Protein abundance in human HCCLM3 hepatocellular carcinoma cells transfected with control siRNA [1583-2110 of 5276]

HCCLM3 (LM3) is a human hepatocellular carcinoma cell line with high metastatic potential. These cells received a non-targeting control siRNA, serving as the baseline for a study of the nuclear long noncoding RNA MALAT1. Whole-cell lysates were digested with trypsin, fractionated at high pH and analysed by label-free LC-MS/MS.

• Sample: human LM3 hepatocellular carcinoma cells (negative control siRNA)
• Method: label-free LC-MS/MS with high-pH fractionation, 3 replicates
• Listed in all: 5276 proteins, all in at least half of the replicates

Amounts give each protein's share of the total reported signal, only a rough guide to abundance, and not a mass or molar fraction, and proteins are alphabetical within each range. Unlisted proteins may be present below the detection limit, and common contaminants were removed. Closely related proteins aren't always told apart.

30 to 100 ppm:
• AAK1
• ABCD1
• ABHD10
• ABHD14B
• ACAA1
• ACAD9
• ACADM
• ACOX1
• ACP2
• ACSL1
• ACSL4
• ACTR1A
• ACY1
• ADGRE5
• AGFG1
• AGK
• AKAP8
• ALDH16A1
• ALDH1A1
• ALDH3A2
• ALG1
• AMPD2
• ANLN
• ANXA8L1/ANXA8
• AP1M1
• AP3B1
• AP3M1
• ARF5
• ARF6
• ARFIP1
• ARFIP2
• ARHGAP17
• ARHGEF1
• ARHGEF16
• ARIH1
• ARL3
• ARL6IP5
• ASNS
• ATAD1
• ATOX1
• ATP1B1
• ATP5ME
• ATP5MG
• ATP5MK
• ATP6V1E1
• ATRX
• ATXN2
• B4GALT1
• BAG1
• BAIAP2
• BCAR1
• BCL9L
• BMS1
• BRAT1
• BRD4
• BST2
• BTF3L4
• C3
• C9orf78
• CAP2
• CARMIL1
• CARS2
• CCDC124
• CCDC22
• CCDC6
• CCDC86
• CCPG1
• CD81
• CDC73
• CDK11B
• CDKN2AIP
• CEBPB
• CELF1
• CEP250
• CHERP
• CHMP5
• CHTOP
• CIAO2B
• CLASP1
• CLPP
• CLTA
• CMAS
• CMBL
• CNN3
• COA7
• COPS6
• COPS8
• COX15
• COX20
• CPSF1
• CPSF2
• CPSF7
• CRIP2
• CRK
• CRKL
• CRTAP
• CRTC3
• CSTF3
• CTNNB1
• CTPS2
• CUL1
• CUL3
• CWC27
• CXorf38
• CYB5A
• DCP1A
• DCPS
• DCTPP1
• DDAH1
• DDB2
• DDX24
• DDX56
• DENR
• DHFR
• DHX29
• DIP2B
• DNAAF5
• DNAJA3
• DNAJB11
• DNAJB4
• DNAJC13
• DNAJC21
• DNAJC8
• DNAJC9
• DNTTIP2
• DPM1
• DR1
• DRG2
• DYNLL1
• DYNLRB1/DYNLRB2
• DYNLT3
• EHBP1L1
• EHD2
• EIF2B1
• EIF2B2
• ELOB
• ELP1
• EMC1
• EML2
• EML4
• ENAH
• ENSA
• EPHA2
• EPHX1
• EPS15L1
• ERAP1
• ERLIN2
• EXOC4
• EXOSC9
• FABP3
• FADS1
• FAM114A1
• FAM162A
• FHL3
• FIP1L1
• FKBP15
• FKBP8
• FLOT1
• FOXK2
• FPGS
• FXR2
• GALE
• GAR1
• GATAD2A
• GATAD2B
• GBF1
• GEMIN4
• GGT1/GGT3P/GGT2P
• GIGYF2
• GLRX
• GNL1
• GOLGA4
• GORASP2
• GPN1
• GPS1
• GRB2
• GRIPAP1
• GRSF1
• GSDME
• GSN
• GTF2F1
• GTF3C4
• HAGH
• HBS1L
• HELZ2
• HEXIM1
• HGS
• HINT2
• HK1
• HLTF
• HMGB2
• HMGB3
• HPDL
• HSBP1
• HYPK
• IFI35
• IFT25
• IGF2BP1
• IL18
• IMP3
• INTS3
• IPO11
• IRF3
• ISOC2
• ITGA3
• ITGB4
• JAGN1
• KDM3B
• KIF2A
• KIFBP
• KLF5
• KPNA1
• LAMC1
• LAMTOR1
• LANCL1
• LARP4
• LAS1L
• LBR
• LEO1
• LIMA1
• LMNB2
• LPP
• LRBA
• LRP1
• LSM14B
• LSM2
• LUC7L
• LYAR
• MAOB
• MAP2K1
• MAP7
• MAPK14
• MBOAT7
• MDC1
• ME2
• MESD
• MFAP1
• MFF
• MFN2
• MLEC
• MLKL
• MMS19
• MOB1A/MOB1B
• MPRIP
• MPST
• MRPL12
• MRPL13
• MRPL2
• MRPL3
• MRPL44
• MRPL45
• MRPS18B
• MRPS27
• MRPS35
• MRPS7
• MRPS9
• MRRF
• MT-ND5
• MT2A/MT1G
• MTARC1
• MTHFD1L
• MTMR2
• MTR
• MYDGF
• MYH10
• MYO15B
• NAA25
• NAGK
• NCAPD3
• NCAPH
• NCKAP1
• NDUFA10
• NDUFB11
• NDUFB9
• NDUFS8
• NELFA
• NES
• NIF3L1
• NIP7
• NIPSNAP1
• NLE1
• NLN
• NOB1
• NOC3L
• NOL11
• NOL3
• NOP14
• NPC1
• NPLOC4
• NQO2
• NT5C2
• NT5DC1
• NTMT1
• NTPCR
• NUFIP2
• NUP35
• NUP37
• NUP50
• NUP88
• ODR4
• OGA
• OGFOD1
• OGFR
• OSTF1
• OVCA2
• PAF1
• PAPSS2
• PARP4
• PBK
• PCID2
• PDCD11
• PDS5B
• PEPD
• PFDN1
• PFKFB2
• PGAM5
• PGM2
• PGM3
• PHF6
• PIH1D1
• PIN1
• PLIN4
• PLRG1
• PLXNB2
• PMVK
• PNPLA6
• POGZ
• POLA1
• POLA2
• POLDIP3
• POLR1G
• POP1
• PPID
• PPIE
• PPP1R7
• PPP1R8
• PPP3CA
• PPP4R2
• PPP4R3A
• PPP5C
• PPP6R1
• PQBP1
• PRKACB
• PRKAG1
• PRKAR1A
• PRKAR2A
• PRPF31
• PRPSAP1
• PRRC2A
• PSMD10
• PSME4
• PSMF1
• PSMG1
• PSPC1
• PTP4A2
• PTPN12
• PTRH2
• PUM1
• PUM3
• PXN
• PYCR1
• PYCR2
• QRICH1
• RAB10
• RAB3GAP1
• RAB3GAP2
• RAB8A
• RABGAP1
• RABGGTA
• RAD21
• RAI14
• RALA
• RALB
• RANBP3
• RANBP6
• RANBP9
• RAP1B/RAP1BL
• RAP1GDS1
• RAPH1
• RBM10
• RBM26
• RBM27
• RCN2
• RFC2
• RFC4
• RHOF
• RIC8A
• RING1
• RNF114
• RNF20
• RNMT
• RPAP3
• RPL35A
• RPL36A/RPL36AL
• RPL37A
• RPP30
• RPRD1B
• RPS10/RPS10P5
• RPS6KA1
• RRP12
• RRP15
• RRP1B
• RRP8
• RRP9
• RRS1
• RUFY1
• S100A13
• SACM1L
• SAMM50
• SAR1B
• SCAF11
• SCARB1
• SCARB2
• SCRN1
• SCRN2
• SEC23IP
• SEC24A
• SEC61A1
• SEPHS1
• SEPTIN11
• SEPTIN8
• SF3B6
• SFXN3
• SIN3A
• SKIC3
• SLC16A1
• SLC25A11
• SLC38A2
• SLC38A5
• SLC39A14
• SLC39A7
• SLTM
• SMARCD2
• SMARCE1
• SMN1
• SMNDC1
• SNRPB2
• SNRPF
• SNW1
• SNX3
• SNX5
• SNX6
• SORD
• SRI
• SRP54
• SRSF10
• SRSF5
• STAM
• STAT5A
• STAT6
• STOM
• STRN4
• STX5
• SUMO1
• SUPT6H
• SUPV3L1
• SYNE1
• SYNE2
• TACO1
• TAF2
• TAP1
• TAPBP
• TBCE
• TBL1X
• TBRG4
• TCEA1
• TEAD1
• TEX10
• THOC6
• TIMM13
• TIPRL
• TJP1
• TLE3
• TMED7
• TMEM263
• TMF1
• TMX1
• TOMM34
• TOR1AIP2
• TPX2
• TRA2A
• TRA2B
• TRIM47
• TRIP12
• TRMT1
• TRMT1L
• TRNT1
• TSG101
• TSR1
• TTC1
• TXLNA
• TXN2
• TYMS
• UBE2K
• UBE2T
• UBR2
• UBTF
• UFD1
• UQCRB
• USP19
• USP8
• UTP14A
• UTP18
• UXS1
• VAMP8
• VAPB
• VBP1
• VPS28
• VPS33B
• VPS4A
• VPS4B
• WBP11
• WDR26
• WDR43
• WDR5
• WDR75
• XAB2
• YBX3
• YES1
• YME1L1
• YTHDF3
• ZC3H11A
• ZC3H18
• ZC3H4
• ZNF622
• ZNF638
• ZNRD2
• ZW10